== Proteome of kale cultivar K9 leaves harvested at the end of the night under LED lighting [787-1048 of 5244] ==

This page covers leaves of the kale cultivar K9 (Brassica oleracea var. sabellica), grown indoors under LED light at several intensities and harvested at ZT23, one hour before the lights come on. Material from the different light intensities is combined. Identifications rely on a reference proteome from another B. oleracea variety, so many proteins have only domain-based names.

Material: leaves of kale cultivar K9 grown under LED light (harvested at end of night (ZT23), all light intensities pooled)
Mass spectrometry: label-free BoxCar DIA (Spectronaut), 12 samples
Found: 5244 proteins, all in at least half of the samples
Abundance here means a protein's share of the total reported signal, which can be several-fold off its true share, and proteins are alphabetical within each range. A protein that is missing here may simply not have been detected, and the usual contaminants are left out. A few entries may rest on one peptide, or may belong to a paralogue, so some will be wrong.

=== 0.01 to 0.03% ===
WD_REPEATS_REGION domain-containing protein (A0A0D2ZRC6)
NADH-quinone oxidoreductase subunit D domain-containing protein (A0A0D2ZTM8)
RRM domain-containing protein (A0A0D2ZV31)
Uncharacterized protein (A0A0D2ZVJ9)
Uncharacterized protein (A0A0D2ZVZ8)
Peptidylprolyl isomerase (A0A0D3A100)
Phospho-2-dehydro-3-deoxyheptonate aldolase (A0A0D3A124)
40S ribosomal protein S3a (A0A0D3A1Y2)
Aldedh domain-containing protein (A0A0D3A222)
SWIM-type domain-containing protein (A0A0D3A251)
Aminotran_1_2 domain-containing protein (A0A0D3A267)
Aminopeptidase (A0A0D3A2B9)
Serine hydroxymethyltransferase (A0A0D3A2L0)
Coatomer subunit beta (A0A0D3A2V3)
Proteasome subunit beta (A0A0D3A2X0)
Threonine synthase (A0A0D3A3B8)
Uncharacterized protein (A0A0D3A3P3)
Prohibitin (A0A0D3A3R8)
HABP4_PAI-RBP1 domain-containing protein (A0A0D3A3T9)
Aspartokinase (A0A0D3A4H5)
Plasma membrane-associated cation-binding protein 1 (A0A0D3A4K8)
Dolichyl-diphosphooligosaccharide--protein glycosyltransferase subunit 2 (A0A0D3A4S1)
Fibrillarin (A0A0D3A6C7)
PPPDE domain-containing protein (A0A0D3A6D0)
Glycerophosphodiester phosphodiesterase (A0A0D3A6Q5)
Imidazole glycerol phosphate synthase hisHF (A0A0D3A6S8)
Cysteine synthase (A0A0D3A839)
acetolactate synthase (A0A0D3A960)
MATH domain-containing protein (A0A0D3AC35)
Phospholipase D (A0A0D3ADA8)
Phosphoglycerate kinase (A0A0D3AE60)
NGN domain-containing protein (A0A0D3AEY6)
UBC core domain-containing protein (A0A0D3AF10)
HATPase_c domain-containing protein (A0A0D3AF38)
Expansin (A0A0D3AHG4)
Proline-rich family protein (A0A0D3AI15)
NAD(P)-bd_dom domain-containing protein (A0A0D3AIG8)
Large ribosomal subunit protein uL10c (A0A0D3AIV2)
Uncharacterized protein (A0A0D3AJ53)
VAMP-like protein YKT61 (A0A0D3ALB3)
KOW domain-containing protein (A0A0D3AM47)
Glutamine amidotransferase type-1 domain-containing protein (A0A0D3APC0)
DNA/RNA-binding protein Alba-like domain-containing protein (A0A0D3AQX7)
Proteasome subunit alpha type (A0A0D3ARN4)
3-deoxy-8-phosphooctulonate synthase (A0A0D3ARQ6)
3-isopropylmalate dehydrogenase (A0A0D3ARV8)
non-specific serine/threonine protein kinase (A0A0D3ASN1)
Phytocyanin domain-containing protein (A0A0D3ATV1)
Sulfiredoxin (A0A0D3AU12)
Pectin acetylesterase (A0A0D3AUA0)
J domain-containing protein (A0A0D3AVA2)
Eukaryotic translation initiation factor 3 subunit I (A0A0D3AW77)
Chlorophyll a-b binding protein, chloroplastic (A0A0D3AW97)
FeThRed_A domain-containing protein (A0A0D3AY08)
Uncharacterized protein (A0A0D3AYT9)
F-box/LRR-repeat protein 15-like leucin rich repeat domain-containing protein (A0A0D3AZ93)
Ribonuclease (A0A0D3B045)
Alpha-mannosidase (A0A0D3B114)
F-box domain-containing protein (A0A0D3B284)
Ribosomal_S10 domain-containing protein (A0A0D3B3Y5)
Rho_N domain-containing protein (A0A0D3B4C9)
PfkB domain-containing protein (A0A0D3B4E0)
Lycopene beta-cyclase (A0A0D3B4J4)
Uncharacterized protein (A0A0D3B4N6)
Glutaredoxin domain-containing protein (A0A0D3B5K6)
NTP_transferase domain-containing protein (A0A0D3B5X1)
14_3_3 domain-containing protein (A0A0D3B6E0)
Aquaporin (A0A0D3B6Y1)
Endoglucanase (A0A0D3B7N3)
UBX domain-containing protein (A0A0D3B8J5)
PAP_fibrillin domain-containing protein (A0A0D3B8J8)
small monomeric GTPase (A0A0D3B8W1)
Nitrogen regulatory protein P-II homolog (A0A0D3B8Y1)
MFS domain-containing protein (A0A0D3B964)
Inositol-1-monophosphatase (A0A0D3B9H3)
40S ribosomal protein S3a (A0A0D3B9Q0)
non-specific serine/threonine protein kinase (A0A0D3BAL7)
NAC-A/B domain-containing protein (A0A0D3BAX8)
M16C_associated domain-containing protein (A0A0D3BC46)
CCT-alpha (A0A0D3BCB0)
Uncharacterized protein (A0A0D3BD05)
L-ascorbate peroxidase (A0A0D3BE15)
Uncharacterized protein (A0A0D3BEA7)
Phosphoglycerate mutase-like protein 1 (A0A0D3BF37)
GTP cyclohydrolase II (A0A0D3BF54)
Dicarboxylate transporter 2.1, chloroplastic (A0A0D3BF55)
Myb-like domain-containing protein (A0A0D3BFF6)
Thylakoid soluble phosphoprotein TSP9 (A0A0D3BGJ5)
Hydrolase_4 domain-containing protein (A0A0D3BHV2)
PLAT domain-containing protein (A0A0D3BJI9)
Cytochrome P450 (A0A0D3BL09)
Aquaporin (A0A0D3BL75)
EF-hand domain-containing protein (A0A0D3BMU8)
Protein disulfide-isomerase (A0A0D3BNK6)
AMP-binding domain-containing protein (A0A0D3BNM7)
Protein TRIGALACTOSYLDIACYLGLYCEROL 4, chloroplastic (A0A0D3BPW3)
Thylakoid lumenal 15 kDa protein 1, chloroplastic (A0A0D3BPY9)
Uncharacterized protein (A0A0D3BRA6)
40S ribosomal protein S12 (A0A0D3BSV5)
Acetohydroxy-acid synthase small subunit (A0A0D3BSY2)
Cysteinyl-tRNA synthetase (A0A0D3BT80)
E1 ubiquitin-activating enzyme (A0A0D3BTM0)
Aldo_ket_red domain-containing protein (A0A0D3BUD4)
AAA domain-containing protein (A0A0D3BUR4)
Delta-1-pyrroline-5-carboxylate synthase (A0A0D3BXP3)
15-cis-phytoene desaturase, chloroplastic/chromoplastic (A0A0D3BYR6)
Methanethiol oxidase (A0A0D3BYT6)
RRM domain-containing protein (A0A0D3BZH8)
Ubiquitin receptor RAD23 (A0A0D3BZM5)
GGACT domain-containing protein (A0A0D3BZV5)
PDZ domain-containing protein (A0A0D3BZW4)
glutathione transferase (A0A0D3C0E7)
CYTOSOL_AP domain-containing protein (A0A0D3C1P0)
Proteasome subunit alpha type (A0A0D3C289)
Uncharacterized protein (A0A0D3C2E8)
Rab-GAP TBC domain-containing protein (A0A0D3C363)
Epithiospecifier protein (A0A0D3C3N7)
MORF/ORRM1/DAG-like MORF domain-containing protein (A0A0D3C3X8)
Sucrose-phosphate phosphatase (A0A0D3C4F4)
Uncharacterized protein (A0A0D3C5J2)
RNA helicase (A0A0D3C5V1)
Peptidylprolyl isomerase (A0A0D3C630)
4-hydroxy-tetrahydrodipicolinate synthase (A0A0D3C6E2)
Pentacotripeptide-repeat region of PRORP domain-containing protein (A0A0D3C6V4)
Polyketide_cyc domain-containing protein (A0A0D3C751)
FAS1 domain-containing protein (A0A0D3C7E8)
Aldo_ket_red domain-containing protein (A0A0D3C7I9)
Mg-protoporphyrin IX chelatase (A0A0D3C8I7)
Protein PLASTID REDOX INSENSITIVE 2, chloroplastic (A0A0D3C934)
ML domain-containing protein (A0A0D3CA11)
H(+)-exporting diphosphatase (A0A0D3CAK1)
WD_REPEATS_REGION domain-containing protein (A0A0D3CB45)
Cysteine dioxygenase (A0A0D3CB88)
2-isopropylmalate synthase (A0A0D3CB89)
NmrA domain-containing protein (A0A0D3CBK0)
Endoglucanase (A0A0D3CBP7)
PABS domain-containing protein (A0A0D3CCT1)
Phosphoribosylformylglycinamidine synthase (A0A0D3CE05)
Adenine phosphoribosyltransferase (A0A0D3CE12)
Inhibitor_I29 domain-containing protein (A0A0D3CEF2)
Uncharacterized protein (A0A0D3CFN0)
1-phosphatidylinositol 4-kinase (A0A0D3CFT0)
Pentatricopeptide repeat-containing protein (A0A0D3CGX7)
Delta(24)-sterol reductase (A0A0D3CI99)
NAD(P)-bd_dom domain-containing protein (A0A0D3CIN9)
Peptidase A1 domain-containing protein (A0A0D3CIV6)
Acetate/butyrate--CoA ligase AAE7, peroxisomal (A0A0D3CJG7)
Pectinesterase (A0A0D3CKA4)
Lipase_GDSL domain-containing protein (A0A0D3CKC1)
Acetyltransferase component of pyruvate dehydrogenase complex (A0A0D3CKF1)
Zeta-carotene desaturase (A0A0D3CMR2)
Peptidylprolyl isomerase (A0A0D3CND6)
PALP domain-containing protein (A0A0D3CP65)
Prolyl endopeptidase (A0A0D3CPR2)
Formyltetrahydrofolate synthetase (A0A0D3CPS1)
Isoleucyl-tRNA synthetase (A0A0D3CQ95)
Malate dehydrogenase (A0A0D3CQE1)
Acetyltransferase component of pyruvate dehydrogenase complex (A0A0D3CQW8)
Obg-like ATPase 1 (A0A0D3CSH7)
Thylakoid membrane protein slr0575 (A0A0D3CSX9)
Glucan endo-1,3-beta-D-glucosidase (A0A0D3CTF1)
Large ribosomal subunit protein bL17c (A0A0D3CTS1)
Rhodanese domain-containing protein (A0A0D3CUU9)
Chlorophyll a-b binding protein, chloroplastic (A0A0D3CV53)
ABC transporter domain-containing protein (A0A0D3CVH6)
NTP_transferase domain-containing protein (A0A0D3CWL3)
Serine hydroxymethyltransferase (A0A0D3CXC7)
glycerate dehydrogenase (A0A0D3CXY1)
Uncharacterized protein (A0A0D3CZN9)
phosphoglucomutase (alpha-D-glucose-1,6-bisphosphate-dependent) (A0A0D3CZP4)
MATH domain-containing protein (A0A0D3D0E1)
Formylglycinamide ribonucleotide amidotransferase (A0A0D3D0L4)
L-ascorbate peroxidase (A0A0D3D1D8)
Protein disulfide-isomerase (A0A0D3D1E1)
Phospho-2-dehydro-3-deoxyheptonate aldolase (A0A0D3D1J6)
Epimerase domain-containing protein (A0A0D3D2A5)
Profilin (A0A0D3D2J1)
Homoserine kinase (A0A0D3D3H0)
60S ribosomal protein L13a (A0A0D3D4X8)
PAP_fibrillin domain-containing protein (A0A0D3D5H5)
Lipase_GDSL domain-containing protein (A0A0D3D5Z6)
NTF2 domain-containing protein (A0A0D3D6C6)
T-complex protein 1 subunit epsilon (A0A0D3D6K0)
Dolichyl-diphosphooligosaccharide--protein glycosyltransferase subunit 1 (A0A0D3DA60)
Uncharacterized protein (A0A0D3DAV1)
Uncharacterized protein (A0A0D3DAZ1)
Alpha-1,4 glucan phosphorylase (A0A0D3DBJ0)
Pyr_redox_2 domain-containing protein (A0A0D3DBX8)
Fn3_like domain-containing protein (A0A0D3DC68)
SAM domain-containing protein (A0A0D3DD15)
Mo25 family protein (A0A0D3DEK8)
Receptor-interacting protein (A0A0D3DF95)
Citrulline--aspartate ligase (A0A0D3DFY1)
Uncharacterized protein (A0A0D3DG06)
L-ascorbate peroxidase (A0A0D3DHR7)
33 kDa subunit of oxygen evolving system of photosystem II (A0A0D3DI26)
PRA1 family protein (A0A0D3DIS5)
Aldo_ket_red domain-containing protein (A0A0D3DJ66)
Epimerase domain-containing protein (A0A0D3DJE7)
Ferredoxin (A0A0D3DKT6)
Glutamine synthetase (A0A0D3DL12)
ATP:AMP phosphotransferase (A0A0D3DL31)
Peptidyl-prolyl cis-trans isomerase (A0A0D3DL33)
Peptidase_S9 domain-containing protein (A0A0D3DLT0)
Cysteine proteinase inhibitor (A0A0D3DM92)
Uncharacterized protein (A0A0D3DN09)
DEK_C domain-containing protein (A0A0D3DN12)
WEB family protein (A0A0D3DN63)
Uncharacterized protein (A0A0D3DNQ7)
Lactoylglutathione lyase (A0A0D3DP74)
FAD-binding FR-type domain-containing protein (A0A0D3DPB4)
HMA domain-containing protein (A0A0D3DPC1)
Sulfate adenylyltransferase (A0A0D3DQH5)
Protein disulfide-isomerase (A0A0D3DQU3)
Aminotran_1_2 domain-containing protein (A0A0D3DR12)
Peptidase_M24 domain-containing protein (A0A0D3DSB6)
Proteasome subunit alpha type (A0A0D3DSG6)
Uncharacterized protein (A0A0D3DSS2)
Chalcone-flavonone isomerase family protein (A0A0D3DT94)
tRNA (guanine(26)-N(2))-dimethyltransferase (A0A0D3DTM3)
Phenylalanyl-tRNA synthetase (A0A0D3DU44)
Protein kinase domain-containing protein (A0A0D3DU78)
Ribosome-recycling factor, chloroplastic (A0A0D3DVA0)
WD_REPEATS_REGION domain-containing protein (A0A0D3DVB5)
GTP_cyclohydro2 domain-containing protein (A0A0D3DW11)
Protein transport protein SEC23 (A0A0D3DW60)
FHA domain-containing protein (A0A0D3DW66)
MATH domain-containing protein (A0A0D3DWE5)
Aspartic proteinase (A0A0D3DXV6)
Leucyl-tRNA synthetase (A0A0D3DYA4)
RNase H domain-containing protein (A0A0D3E035)
Ubiquitin-like domain-containing protein (A0A0D3E060)
Cytochrome P450 (A0A0D3E0D5)
ATP:AMP phosphotransferase (A0A0D3E0Q8)
NTF2 domain-containing protein (A0A0D3E1P0)
Ferredoxin--NADP reductase, chloroplastic (A0A0D3E2R1)
Ferredoxin--nitrite reductase, chloroplastic (A0A0D3E2Y9)
Nucleosome assembly protein (A0A0D3E3H1)
beta-ketoacyl-[acyl-carrier-protein] synthase III (A0A0D3E3Q8)
Glutaredoxin domain-containing protein (A0A0D3E488)
Fe2OG dioxygenase domain-containing protein (A0A0D3E4U6)
Mitochondrial transcription termination factor family protein (A0A0D3E4Z1)
Cytochrome P450 (A0A0D3E5P4)
Thioredoxin domain-containing protein (A0A0D3E5T6)
Proteasome subunit alpha type (A0A0D3E636)
Peptidylprolyl isomerase (A0A0D3E6P6)
Beta-ketoacyl-[acyl-carrier-protein] synthase I (A0A0D3E6T9)
Lil3 protein (A0A0D3E763)
Uncharacterized protein (A0A0D3E7C2)
Nudix hydrolase domain-containing protein (A0A0D3E9E7)
non-specific serine/threonine protein kinase (A0A0D3ECB2)
Peptidyl-prolyl cis-trans isomerase (A0A0D3ECI2)
Uncharacterized protein (A0A0D3ECW9)
Sucrose synthase (A0A0D3EDP0)
Germin-like protein (A0A0D3EDR5)
Sucrose-phosphate synthase (A0A0D3EDU7)
AAA domain-containing protein (A0A0D3EDW0)
NAD(P)-bd_dom domain-containing protein (A0A0D3EEB1)
PsbP domain-containing protein (A0A0D3EG76)
NADH dehydrogenase [ubiquinone] flavoprotein 1, mitochondrial (A0A0D3EGU2)
Assimilatory sulfite reductase (ferredoxin) (A0A0D3EHU5)
U6 snRNA-associated Sm-like protein LSm4 (LSM4)